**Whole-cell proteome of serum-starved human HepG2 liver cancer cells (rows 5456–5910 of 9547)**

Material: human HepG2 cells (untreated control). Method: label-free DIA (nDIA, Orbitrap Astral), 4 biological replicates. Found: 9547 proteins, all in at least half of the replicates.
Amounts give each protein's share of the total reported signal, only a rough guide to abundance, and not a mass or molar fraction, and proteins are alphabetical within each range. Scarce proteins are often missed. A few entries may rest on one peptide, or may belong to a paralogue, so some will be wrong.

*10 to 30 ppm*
gene	accession	name
ABCC6	O95255	ATP-binding cassette sub-family C member 6
ABHD4	Q8TB40	(Lyso)-N-acylphosphatidylethanolamine lipase
ABHD6	Q9BV23	Monoacylglycerol lipase ABHD6
ACAD11	Q709F0	Acyl-CoA dehydrogenase family member 11
ACOX3	O15254	Peroxisomal acyl-coenzyme A oxidase 3
ACSM2A	Q08AH3	Acyl-coenzyme A synthetase ACSM2A, mitochondrial
ACTR5	Q9H9F9	Actin-related protein 5
ADPRM	Q3LIE5	Manganese-dependent ADP-ribose/CDP-alcohol diphosphatase
AGPAT2	O15120	1-acyl-sn-glycerol-3-phosphate acyltransferase beta
AGR2	O95994	Anterior gradient protein 2 homolog
ALKBH4	Q9NXW9	Alpha-ketoglutarate-dependent dioxygenase alkB homolog 4
ALKBH6	Q3KRA9	Probable RNA/DNA demethylase ALKBH6
AMACR	Q9UHK6	Alpha-methylacyl-CoA racemase
AMBRA1	Q9C0C7	Activating molecule in BECN1-regulated autophagy protein 1
AMD1	P17707	S-adenosylmethionine decarboxylase proenzyme
AMZ2	Q86W34	Archaemetzincin-2
ANAPC10	Q9UM13	Anaphase-promoting complex subunit 10
ANKRD46	Q86W74	Ankyrin repeat domain-containing protein 46
ANKRD52	Q8NB46	Serine/threonine-protein phosphatase 6 regulatory ankyrin repeat subunit C
ANLN	Q9NQW6	Anillin
AP3M2	P53677	AP-3 complex subunit mu-2
AP4E1	Q9UPM8	AP-4 complex subunit epsilon-1
ARL5A	Q9Y689	ADP-ribosylation factor-like protein 5A
ASB9	Q96DX5	Ankyrin repeat and SOCS box protein 9
ASH1L	Q9NR48	Histone-lysine N-methyltransferase ASH1L
ATF2	P15336	Cyclic AMP-dependent transcription factor ATF-2
ATG101	Q9BSB4	Autophagy-related protein 101
ATP11A	P98196	Phospholipid-transporting ATPase IH
ATP11C	Q8NB49	Phospholipid-transporting ATPase IG
ATP9B	O43861	Probable phospholipid-transporting ATPase IIB
B3GLCT	Q6Y288	Beta-1,3-glucosyltransferase
BBX	Q8WY36	HMG box transcription factor BBX
BCAP29	Q9UHQ4	B-cell receptor-associated protein 29
BEND3	Q5T5X7	BEN domain-containing protein 3
BLOC1S5	Q8TDH9	Biogenesis of lysosome-related organelles complex 1 subunit 5
BLTP2	Q14667	Bridge-like lipid transfer protein family member 2
BORCS5	Q969J3	BLOC-1-related complex subunit 5
BRD7	Q9NPI1	Bromodomain-containing protein 7
BRWD3	Q6RI45	Bromodomain and WD repeat-containing protein 3
BTBD10	Q9BSF8	BTB/POZ domain-containing protein 10
C19orf12	Q9NSK7	Protein C19orf12
C1RL	Q9NZP8	Complement C1r subcomponent-like protein
C20orf204	A0A1B0GTL2	Uncharacterized protein C20orf204
C4BPA	P04003	C4b-binding protein alpha chain
C6orf47	O95873	Uncharacterized protein C6orf47
CAB39L	Q9H9S4	Calcium-binding protein 39-like
CABIN1	Q9Y6J0	Calcineurin-binding protein cabin-1
CACUL1	Q86Y37	CDK2-associated and cullin domain-containing protein 1
CAMSAP2	Q08AD1	Calmodulin-regulated spectrin-associated protein 2
CAPN15	O75808	Calpain-15
CASC3	O15234	Protein CASC3
CASP10	Q92851	Caspase-10
CASTOR2	A6NHX0	Cytosolic arginine sensor for mTORC1 subunit 2
CBLL1	Q75N03	E3 ubiquitin-protein ligase Hakai
CCDC117	Q8IWD4	Coiled-coil domain-containing protein 117
CCDC174	Q6PII3	Coiled-coil domain-containing protein 174
CCNB2	O95067	G2/mitotic-specific cyclin-B2
CCNC	P24863	Cyclin-C
CCNL1	Q9UK58	Cyclin-L1
CD36	P16671	Platelet glycoprotein 4
CD55	P08174	Complement decay-accelerating factor
CD58	P19256	Lymphocyte function-associated antigen 3
CD99L2	Q8TCZ2	CD99 antigen-like protein 2
CDAN1	Q8IWY9	Codanin-1
CDC26	Q8NHZ8	Anaphase-promoting complex subunit CDC26
CDC42EP1	Q00587	Cdc42 effector protein 1
CDCA8	Q53HL2	Borealin
CDK13	Q14004	Cyclin-dependent kinase 13
CEACAM1	P13688	Cell adhesion molecule CEACAM1
CENPM	Q9NSP4	Centromere protein M
CEP290	O15078	Centrosomal protein of 290 kDa
CEP72	Q9P209	Centrosomal protein of 72 kDa
CETN2	P41208	Centrin-2
CHAF1B	Q13112	Chromatin assembly factor 1 subunit B
CHCHD5	Q9BSY4	Coiled-coil-helix-coiled-coil-helix domain-containing protein 5
CHEK2	O96017	Serine/threonine-protein kinase Chk2
CHM	P24386	Rab proteins geranylgeranyltransferase component A 1
CHMP2A	O43633	Charged multivesicular body protein 2a
CHMP6	Q96FZ7	Charged multivesicular body protein 6
CHPF	Q8IZ52	Chondroitin sulfate synthase 2
CHST14	Q8NCH0	Carbohydrate sulfotransferase 14
CIAO3	Q9H6Q4	Cytosolic iron-sulfur assembly component 3
CLCN3	P51790	H(+)/Cl(-) exchange transporter 3
CLCN5	P51795	H(+)/Cl(-) exchange transporter 5
CLCN6	P51797	H(+)/Cl(-) exchange transporter 6
CLDND1	Q9NY35	Claudin domain-containing protein 1
CLEC16A	Q2KHT3	Protein CLEC16A
CLIC5	Q9NZA1	Chloride intracellular channel protein 5
CLK3	P49761	Dual specificity protein kinase CLK3
COL9A2	Q14055	Collagen alpha-2(IX) chain
COMTD1	Q86VU5	Catechol O-methyltransferase domain-containing protein 1
COPRS	Q9NQ92	Coordinator of PRMT5 and differentiation stimulator
COX14	Q96I36	Cytochrome c oxidase assembly protein COX14
CRIPT	Q9P021	Cysteine-rich PDZ-binding protein
CSTA	P01040	Cystatin-A
CTIF	O43310	CBP80/20-dependent translation initiation factor
CTNNAL1	Q9UBT7	Alpha-catulin
CTTNBP2NL	Q9P2B4	CTTNBP2 N-terminal-like protein
CUX2	O14529	Homeobox protein cut-like 2
CXXC1	Q9P0U4	CXXC-type zinc finger protein 1
CYHR1	Q6ZMK1	Cysteine and histidine-rich protein 1
CYP4F3	Q08477	Cytochrome P450 4F3
DAGLB	Q8NCG7	Diacylglycerol lipase-beta
DCTN6	O00399	Dynactin subunit 6
DDA1	Q9BW61	DET1- and DDB1-associated protein 1
DENND10	Q8TCE6	DENN domain-containing protein 10
DFFB	O76075	DNA fragmentation factor subunit beta
DHDDS	Q86SQ9	Dehydrodolichyl diphosphate synthase complex subunit DHDDS
DHRSX	Q8N5I4	Polyprenol dehydrogenase
DMTN	Q08495	Dematin
DMXL1	Q9Y485	DmX-like protein 1
DNAJB14	Q8TBM8	DnaJ homolog subfamily B member 14
DNAJC1	Q96KC8	DnaJ homolog subfamily C member 1
DNAJC21	Q5F1R6	DnaJ homolog subfamily C member 21
DNTTIP1	Q9H147	Deoxynucleotidyltransferase terminal-interacting protein 1
DOCK4	Q8N1I0	Dedicator of cytokinesis protein 4
DPAGT1	Q9H3H5	UDP-N-acetylglucosamine--dolichyl-phosphate N-acetylglucosaminephosphotransferase
DPCD	Q9BVM2	Protein DPCD
DPY19L4	Q7Z388	Probable C-mannosyltransferase DPY19L4
DSCC1	Q9BVC3	Sister chromatid cohesion protein DCC1
DSN1	Q9H410	Kinetochore-associated protein DSN1 homolog
DUSP11	O75319	RNA/RNP complex-1-interacting phosphatase
DVL1	O14640	Segment polarity protein dishevelled homolog DVL-1
DYM	Q7RTS9	Dymeclin
DYRK1B	Q9Y463	Dual specificity tyrosine-phosphorylation-regulated kinase 1B
EAPP	Q56P03	E2F-associated phosphoprotein
ECD	O95905	Protein ecdysoneless homolog
EHBP1L1	Q8N3D4	EH domain-binding protein 1-like protein 1
ELOVL1	Q9BW60	Very long chain fatty acid elongase 1
ELP4	Q96EB1	Elongator complex protein 4
ELP5	Q8TE02	Elongator complex protein 5
ENOSF1	Q7L5Y1	Mitochondrial enolase superfamily member 1
EPC2	Q52LR7	Enhancer of polycomb homolog 2
EPHX2	P34913	Bifunctional epoxide hydrolase 2
EPN3	Q9H201	Epsin-3
ERCC6	Q03468	DNA excision repair protein ERCC-6
ERF	P50548	ETS domain-containing transcription factor ERF
ESS2	Q96DF8	Splicing factor ESS-2 homolog
ETNK1	Q9HBU6	Ethanolamine kinase 1
ETV6	P41212	Transcription factor ETV6
EVPL	Q92817	Envoplakin
EZH2	Q15910	Histone-lysine N-methyltransferase EZH2
F8A1	P23610	40-kDa huntingtin-associated protein
FAM107B	Q9H098	Protein FAM107B
FAM117B	Q6P1L5	Protein FAM117B
FAM120B	Q96EK7	Constitutive coactivator of peroxisome proliferator-activated receptor gamma
FAM98C	Q17RN3	Protein FAM98C
FAN1	Q9Y2M0	Fanconi-associated nuclease 1
FASTKD1	Q53R41	FAST kinase domain-containing protein 1, mitochondrial
FBXL19	Q6PCT2	F-box/LRR-repeat protein 19
FBXO30	Q8TB52	F-box only protein 30
FBXO45	P0C2W1	F-box/SPRY domain-containing protein 1
FGD4	Q96M96	FYVE, RhoGEF and PH domain-containing protein 4
FIG4	Q92562	Polyphosphoinositide phosphatase
FIGNL1	Q6PIW4	Fidgetin-like protein 1
FKBP1B	P68106	Peptidyl-prolyl cis-trans isomerase FKBP1B
FLVCR1	Q9Y5Y0	Choline/ethanolamine transporter FLVCR1
FOXP1	Q9H334	Forkhead box protein P1
FYTTD1	Q96QD9	UAP56-interacting factor
GALNT4	Q8N4A0	Polypeptide N-acetylgalactosaminyltransferase 4
GAS2	O43903	Growth arrest-specific protein 2
GBP5	Q96PP8	Guanylate-binding protein 5
GDPD1	Q8N9F7	Lysophospholipase D GDPD1
GFER	P55789	FAD-linked sulfhydryl oxidase ALR
GFOD2	Q3B7J2	Glucose-fructose oxidoreductase domain-containing protein 2
GGT7	Q9UJ14	Glutathione hydrolase 7
GLCE	O94923	D-glucuronyl C5-epimerase
GNA12	Q03113	Guanine nucleotide-binding protein subunit alpha-12
GOLGA1	Q92805	Golgin subfamily A member 1
GOLM1	Q8NBJ4	Golgi membrane protein 1
GORASP1	Q9BQQ3	Golgi reassembly-stacking protein 1
GPAM	Q9HCL2	Glycerol-3-phosphate acyltransferase 1, mitochondrial
GPN3	Q9UHW5	GPN-loop GTPase 3
GRPEL2	Q8TAA5	GrpE protein homolog 2, mitochondrial
GSTCD	Q8NEC7	Glutathione S-transferase C-terminal domain-containing protein
GTPBP2	Q9BX10	GTP-binding protein 2
GTPBP8	Q8N3Z3	GTP-binding protein 8
HABP4	Q5JVS0	Intracellular hyaluronan-binding protein 4
HAUS2	Q9NVX0	HAUS augmin-like complex subunit 2
HAUS5	O94927	HAUS augmin-like complex subunit 5
HDAC8	Q9BY41	Histone deacetylase 8
HDDC3	Q8N4P3	Guanosine-3',5'-bis(diphosphate) 3'-pyrophosphohydrolase MESH1
HIRIP3	Q9BW71	HIRA-interacting protein 3
HMMR	O75330	Hyaluronan mediated motility receptor
HOMER3	Q9NSC5	Homer protein homolog 3
HSCB	Q8IWL3	Iron-sulfur cluster co-chaperone protein HscB
HSD3B7	Q9H2F3	3 beta-hydroxysteroid dehydrogenase type 7
IBTK	Q9P2D0	Inhibitor of Bruton tyrosine kinase
ICOSLG	O75144	ICOS ligand
INIP	Q9NRY2	SOSS complex subunit C
INO80	Q9ULG1	Chromatin-remodeling ATPase INO80
INPP5K	Q9BT40	Inositol polyphosphate 5-phosphatase K
IREB2	P48200	Iron-responsive element-binding protein 2
IRS1	P35568	Insulin receptor substrate 1
ITFG1	Q8TB96	T-cell immunomodulatory protein
ITGB2	P05107	Integrin beta-2
ITPKB	P27987	Inositol-trisphosphate 3-kinase B
ITPKC	Q96DU7	Inositol-trisphosphate 3-kinase C
ITPRIP	Q8IWB1	Inositol 1,4,5-trisphosphate receptor-interacting protein
JMJD1C	Q15652	Probable JmjC domain-containing histone demethylation protein 2C
JUND	P17535	Transcription factor JunD
KANK4	Q5T7N3	KN motif and ankyrin repeat domain-containing protein 4
KCNAB2	Q13303	Voltage-gated potassium channel subunit beta-2
KCTD5	Q9NXV2	BTB/POZ domain-containing protein KCTD5
KDM2B	Q8NHM5	Lysine-specific demethylase 2B
KDM5C	P41229	Lysine-specific demethylase 5C
KIF14	Q15058	Kinesin-like protein KIF14
KIF15	Q9NS87	Kinesin-like protein KIF15
KMT2D	O14686	Histone-lysine N-methyltransferase 2D
KNSTRN	Q9Y448	Small kinetochore-associated protein
LAGE3	Q14657	EKC/KEOPS complex subunit LAGE3
LDAF1	Q96B96	Lipid droplet assembly factor 1
LETMD1	Q6P1Q0	LETM1 domain-containing protein 1
LPIN2	Q92539	Phosphatidate phosphatase LPIN2
LRCH3	Q96II8	DISP complex protein LRCH3
LRRC20	Q8TCA0	Leucine-rich repeat-containing protein 20
MADD	Q8WXG6	MAP kinase-activating death domain protein
MAFG	O15525	Transcription factor MafG
MAGI1	Q96QZ7	Membrane-associated guanylate kinase, WW and PDZ domain-containing protein 1
MAN1A2	O60476	Mannosyl-oligosaccharide 1,2-alpha-mannosidase IB
MANBAL	Q9NQG1	Protein MANBAL
MAP2K7	O14733	Dual specificity mitogen-activated protein kinase kinase 7
MAP3K7	O43318	Mitogen-activated protein kinase kinase kinase 7
MAP7D2	Q96T17	MAP7 domain-containing protein 2
MAPK8	P45983	Mitogen-activated protein kinase 8
MAPK9	P45984	Mitogen-activated protein kinase 9
MATN3	O15232	Matrilin-3
MAX	P61244	Protein max
MED10	Q9BTT4	Mediator of RNA polymerase II transcription subunit 10
MED16	Q9Y2X0	Mediator of RNA polymerase II transcription subunit 16
MED18	Q9BUE0	Mediator of RNA polymerase II transcription subunit 18
MED19	A0JLT2	Mediator of RNA polymerase II transcription subunit 19
MED27	Q6P2C8	Mediator of RNA polymerase II transcription subunit 27
MED29	Q9NX70	Mediator of RNA polymerase II transcription subunit 29
MED9	Q9NWA0	Mediator of RNA polymerase II transcription subunit 9
MEIS1	O00470	Homeobox protein Meis1
METTL9	Q9H1A3	Protein-L-histidine N-pros-methyltransferase
MFSD5	Q6N075	Molybdate-anion transporter
Mgu	P10746	Uroporphyrinogen-III synthase
MIS12	Q9H081	Protein MIS12 homolog
MIS18A	Q9NYP9	Protein Mis18-alpha
MLF2	Q15773	Myeloid leukemia factor 2
MLLT1	Q03111	Protein ENL
MOGAT3	Q86VF5	2-acylglycerol O-acyltransferase 3
MRPL42	Q9Y6G3	Large ribosomal subunit protein mL42
MRPL52	Q86TS9	Large ribosomal subunit protein mL52
MRTFB	Q9ULH7	Myocardin-related transcription factor B
MTFR1L	Q9H019	Mitochondrial fission regulator 1-like
MTFR2	Q6P444	Mitochondrial fission regulator 2
MTMR1	Q13613	Phosphatidylinositol-3-phosphate phosphatase MTMR1
MTMR14	Q8NCE2	Phosphatidylinositol-3,5-bisphosphate 3-phosphatase MTMR14
MTMR6	Q9Y217	Phosphatidylinositol-3,5-bisphosphate 3-phosphatase MTMR6
MTX3	Q5HYI7	Metaxin-3
MVB12A	Q96EY5	Multivesicular body subunit 12A
MXRA7	P84157	Matrix-remodeling-associated protein 7
MYH11	P35749	Myosin-11
MYO10	Q9HD67	Unconventional myosin-X
MYO19	Q96H55	Unconventional myosin-XIX
NAA30	Q147X3	N-alpha-acetyltransferase 30
NAA38	Q9BRA0	N-alpha-acetyltransferase 38, NatC auxiliary subunit
NBR1	Q14596	Next to BRCA1 gene 1 protein
NCAPD3	P42695	Condensin-2 complex subunit D3
NCOA7	Q8NI08	Nuclear receptor coactivator 7
NCR3LG1	Q68D85	Natural cytotoxicity triggering receptor 3 ligand 1
NEDD1	Q8NHV4	Protein NEDD1
NEO1	Q92859	Neogenin
NES	P48681	Nestin
NEU2	Q9Y3R4	Sialidase-2
NF1	P21359	Neurofibromin
NFRKB	Q6P4R8	Nuclear factor related to kappa-B-binding protein
NHEJ1	Q9H9Q4	Non-homologous end-joining factor 1
NHERF2	Q15599	Na(+)/H(+) exchange regulatory cofactor NHE-RF2
NHLRC3	Q5JS37	NHL repeat-containing protein 3
NHSL1	Q5SYE7	NHS-like protein 1
NHSL3	Q9P206	NHS-like protein 3
NME4	O00746	Nucleoside diphosphate kinase, mitochondrial
NME6	O75414	Nucleoside diphosphate kinase 6
NME7	Q9Y5B8	Nucleoside diphosphate kinase homolog 7
NMI	Q13287	N-myc-interactor
NR2C2AP	Q86WQ0	Nuclear receptor 2C2-associated protein
NSL1	Q96IY1	Kinetochore-associated protein NSL1 homolog
NSMCE2	Q96MF7	E3 SUMO-protein ligase NSE2
NSUN6	Q8TEA1	tRNA (cytosine(72)-C(5))-methyltransferase NSUN6
ORC6	Q9Y5N6	Origin recognition complex subunit 6
OXNAD1	Q96HP4	Oxidoreductase NAD-binding domain-containing protein 1
PACS2	Q86VP3	Phosphofurin acidic cluster sorting protein 2
PALLD	Q8WX93	Palladin
PALS1	Q8N3R9	Protein PALS1
PARP12	Q9H0J9	Protein mono-ADP-ribosyltransferase PARP12
PCGF2	P35227	Polycomb group RING finger protein 2
PCGF6	Q9BYE7	Polycomb group RING finger protein 6
PCLAF	Q15004	PCNA-associated factor
PCSK6	P29122	Proprotein convertase subtilisin/kexin type 6
PCYOX1L	Q8NBM8	Prenylcysteine oxidase 1-like
PDE8A	O60658	High affinity cAMP-specific and IBMX-insensitive 3',5'-cyclic phosphodiesterase 8A
PDPK1	O15530	3-phosphoinositide-dependent protein kinase 1
PECAM1	P16284	Platelet endothelial cell adhesion molecule
PGS1	Q32NB8	CDP-diacylglycerol--glycerol-3-phosphate 3-phosphatidyltransferase, mitochondrial
PHYH	O14832	Phytanoyl-CoA dioxygenase, peroxisomal
PHYKPL	Q8IUZ5	5-phosphohydroxy-L-lysine phospho-lyase
PI4K2B	Q8TCG2	Phosphatidylinositol 4-kinase type 2-beta
PIGG	Q5H8A4	GPI ethanolamine phosphate transferase 2, catalytic subunit
PIGW	Q7Z7B1	Glucosaminyl-phosphatidylinositol-acyltransferase PIGW
PLEKHA7	Q6IQ23	Pleckstrin homology domain-containing family A member 7
PLEKHO2	Q8TD55	Pleckstrin homology domain-containing family O member 2
PMM1	Q92871	Phosphomannomutase 1
PNKD	Q8N490	Probable thioesterase PNKD
POMGNT2	Q8NAT1	Protein O-linked-mannose beta-1,4-N-acetylglucosaminyltransferase 2
PRAG1	Q86YV5	Inactive tyrosine-protein kinase PRAG1
PRKAA2	P54646	5'-AMP-activated protein kinase catalytic subunit alpha-2
PRKAB2	O43741	5'-AMP-activated protein kinase subunit beta-2
PRMT6	Q96LA8	Protein arginine N-methyltransferase 6
PROX1	Q92786	Prospero homeobox protein 1
PRPF40B	Q6NWY9	Pre-mRNA-processing factor 40 homolog B
PRR14	Q9BWN1	Proline-rich protein 14
PTCD2	Q8WV60	Pentatricopeptide repeat-containing protein 2, mitochondrial
PTGR2	Q8N8N7	Prostaglandin reductase 2
PTPRS	Q13332	Receptor-type tyrosine-protein phosphatase S
PURG	Q9UJV8	Purine-rich element-binding protein gamma
PUS7L	Q9H0K6	Pseudouridylate synthase PUS7L
PWWP2A	Q96N64	PWWP domain-containing protein 2A
RAB24	Q969Q5	Ras-related protein Rab-24
RABGAP1L	Q5R372	Rab GTPase-activating protein 1-like
RAD18	Q9NS91	E3 ubiquitin-protein ligase RAD18
RAMAC	Q9BTL3	RNA guanine-N7 methyltransferase activating subunit
RAPGEF2	Q9Y4G8	Rap guanine nucleotide exchange factor 2
RASA2	Q15283	Ras GTPase-activating protein 2
RBCK1	Q9BYM8	RanBP-type and C3HC4-type zinc finger-containing protein 1
RBM47	A0AV96	RNA-binding protein 47
RBMX2	Q9Y388	RNA-binding motif protein, X-linked 2
RECQL5	O94762	ATP-dependent DNA helicase Q5
RELN	P78509	Reelin
REPIN1	Q9BWE0	DNA-binding protein REPIN1
RERE	Q9P2R6	Arginine-glutamic acid dipeptide repeats protein
RFK	Q969G6	Riboflavin kinase
RIC8B	Q9NVN3	Chaperone Ric-8B
RMDN2	Q96LZ7	Regulator of microtubule dynamics protein 2
RMND5A	Q9H871	E3 ubiquitin-protein transferase RMND5A
ROBO1	Q9Y6N7	Roundabout homolog 1
RPS6KA4	O75676	Ribosomal protein S6 kinase alpha-4
RPUSD2	Q8IZ73	Pseudouridylate synthase RPUSD2
RSBN1	Q5VWQ0	Lysine-specific demethylase 9
RSRC2	Q7L4I2	Arginine/serine-rich coiled-coil protein 2
RUFY2	Q8WXA3	RUN and FYVE domain-containing protein 2
RUNX1	Q01196	Runt-related transcription factor 1
SAP30	O75446	Histone deacetylase complex subunit SAP30
SCAP	Q12770	Sterol regulatory element-binding protein cleavage-activating protein
SEC22A	Q96IW7	Vesicle-trafficking protein SEC22a
SELENOS	Q9BQE4	Selenoprotein S
SENP1	Q9P0U3	Sentrin-specific protease 1
SESTD1	Q86VW0	SEC14 domain and spectrin repeat-containing protein 1
SETD2	Q9BYW2	Histone-lysine N-methyltransferase SETD2
SETX	Q7Z333	Probable helicase senataxin
SFT2D2	O95562	Vesicle transport protein SFT2B
SH3D19	Q5HYK7	SH3 domain-containing protein 19
SHFL	Q9NUL5	Shiftless antiviral inhibitor of ribosomal frameshifting protein
SIRT1	Q96EB6	NAD-dependent protein deacetylase sirtuin-1
SLC15A4	Q8N697	Solute carrier family 15 member 4
SLC25A25	Q6KCM7	Mitochondrial adenyl nucleotide antiporter SLC25A25
SLC25A36	Q96CQ1	Solute carrier family 25 member 36
SLC25A44	Q96H78	Solute carrier family 25 member 44
SLC30A5	Q8TAD4	Proton-coupled zinc antiporter SLC30A5
SLC35A2	P78381	UDP-galactose translocator
SLC5A3	P53794	Sodium/myo-inositol cotransporter
SLC6A6	P31641	Sodium- and chloride-dependent taurine transporter
SMARCAL1	Q9NZC9	SWI/SNF-related matrix-associated actin-dependent regulator of chromatin subfamily A-like protein 1
SMG5	Q9UPR3	Nonsense-mediated mRNA decay factor SMG5
SMG6	Q86US8	Telomerase-binding protein EST1A
SMG9	Q9H0W8	Nonsense-mediated mRNA decay factor SMG9
SNX33	Q8WV41	Sorting nexin-33
SOX8	P57073	Transcription factor SOX-8
SP3	Q02447	Transcription factor Sp3
SPAG5	Q96R06	Sperm-associated antigen 5
SPG11	Q96JI7	Spatacsin
SPHK1	Q9NYA1	Sphingosine kinase 1
SS18	Q15532	Protein SSXT
ST3GAL1	Q11201	CMP-N-acetylneuraminate-beta-galactosamide-alpha-2,3-sialyltransferase 1
STARD3NL	O95772	STARD3 N-terminal-like protein
STAT4	Q14765	Signal transducer and activator of transcription 4
STK38L	Q9Y2H1	Serine/threonine-protein kinase 38-like
STXBP4	Q6ZWJ1	Syntaxin-binding protein 4
TAF1C	Q15572	TATA box-binding protein-associated factor RNA polymerase I subunit C
TAF1L	Q8IZX4	Transcription initiation factor TFIID subunit 1-like
TAF3	Q5VWG9	Transcription initiation factor TFIID subunit 3
TANK	Q92844	TRAF family member-associated NF-kappa-B activator
TASOR2	Q5VWN6	Protein TASOR 2
TBCK	Q8TEA7	TBC domain-containing protein kinase-like protein
TEAD3	Q99594	Transcriptional enhancer factor TEF-5
TENT2	Q6PIY7	Poly(A) RNA polymerase GLD2
TFPI	P10646	Tissue factor pathway inhibitor
TGDS	O95455	dTDP-D-glucose 4,6-dehydratase
TIMELESS	Q9UNS1	Protein timeless homolog
TIMM10B	Q9Y5J6	Mitochondrial import inner membrane translocase subunit Tim10 B
TJAP1	Q5JTD0	Tight junction-associated protein 1
TLE5	Q08117	TLE family member 5
TLK2	Q86UE8	Serine/threonine-protein kinase tousled-like 2
TMEM123	Q8N131	Porimin
TMEM168	Q9H0V1	Transmembrane protein 168
TMEM63A	O94886	Mechanosensitive cation channel TMEM63A
TMEM63B	Q5T3F8	Mechanosensitive cation channel TMEM63B
TMEM68	Q96MH6	DGAT1/2-independent enzyme synthesizing storage lipids
TMPPE	Q6ZT21	Transmembrane protein with metallophosphoesterase domain
TOP3A	Q13472	DNA topoisomerase 3-alpha
TOP3B	O95985	DNA topoisomerase 3-beta-1
TOX3	O15405	TOX high mobility group box family member 3
TP53BP2	Q13625	Apoptosis-stimulating of p53 protein 2
TRIAP1	O43715	TP53-regulated inhibitor of apoptosis 1
TRIM3	O75382	Tripartite motif-containing protein 3
TRPV2	Q9Y5S1	Transient receptor potential cation channel subfamily V member 2
TSC2	P49815	Tuberin
TSEN15	Q8WW01	tRNA-splicing endonuclease subunit Sen15
TSEN54	Q7Z6J9	tRNA-splicing endonuclease subunit Sen54
TSKU	Q8WUA8	Tsukushi
TSPAN3	O60637	Tetraspanin-3
TSPAN4	O14817	Tetraspanin-4
TTC39C	Q8N584	Tetratricopeptide repeat protein 39C
TWNK	Q96RR1	Twinkle mtDNA helicase
TXNDC11	Q6PKC3	Thioredoxin domain-containing protein 11
UBA7	P41226	Ubiquitin-like modifier-activating enzyme 7
UBB/UBC	P0CG47	Polyubiquitin-B
UBE2Q1	Q7Z7E8	Ubiquitin-conjugating enzyme E2 Q1
UBL7	Q96S82	Ubiquitin-like protein 7
UBR3	Q6ZT12	E3 ubiquitin-protein ligase UBR3
UBTD2	Q8WUN7	Ubiquitin domain-containing protein 2
UHRF2	Q96PU4	E3 ubiquitin-protein ligase UHRF2
UPF3B	Q9BZI7	Regulator of nonsense transcripts 3B
USP13	Q92995	Ubiquitin carboxyl-terminal hydrolase 13
USP16	Q9Y5T5	Ubiquitin carboxyl-terminal hydrolase 16
UTP23	Q9BRU9	rRNA-processing protein UTP23 homolog
VPS50	Q96JG6	Syndetin
WBP4	O75554	WW domain-binding protein 4
WDCP	Q9H6R7	WD repeat and coiled-coil-containing protein
WDR13	Q9H1Z4	WD repeat-containing protein 13
WDR37	Q9Y2I8	WD repeat-containing protein 37
WDR41	Q9HAD4	WD repeat-containing protein 41
WDR59	Q6PJI9	GATOR2 complex protein WDR59
WEE1	P30291	Wee1-like protein kinase
WWP1	Q9H0M0	NEDD4-like E3 ubiquitin-protein ligase WWP1
YPEL5	P62699	Protein yippee-like 5
ZC2HC1A	Q96GY0	Zinc finger C2HC domain-containing protein 1A
ZC3H8	Q8N5P1	Zinc finger CCCH domain-containing protein 8
ZCCHC4	Q9H5U6	rRNA N(6)-adenosine-methyltransferase ZCCHC4
ZCRB1	Q8TBF4	Zinc finger CCHC-type and RNA-binding motif-containing protein 1
ZDHHC3	Q9NYG2	Palmitoyltransferase ZDHHC3
ZER1	Q7Z7L7	Protein zer-1 homolog
ZFP36L2	P47974	mRNA decay activator protein ZFP36L2
ZHX2	Q9Y6X8	Zinc fingers and homeoboxes protein 2
ZIM2	Q9NZV7	Zinc finger imprinted 2
ZMAT2	Q96NC0	Zinc finger matrin-type protein 2
ZNF281	Q9Y2X9	Zinc finger protein 281
ZNF556	Q9HAH1	Zinc finger protein 556
ZNF592	Q92610	Zinc finger protein 592
ZNF609	O15014	Zinc finger protein 609
ZNF706	Q9Y5V0	Zinc finger protein 706
ZNHIT2	Q9UHR6	Zinc finger HIT domain-containing protein 2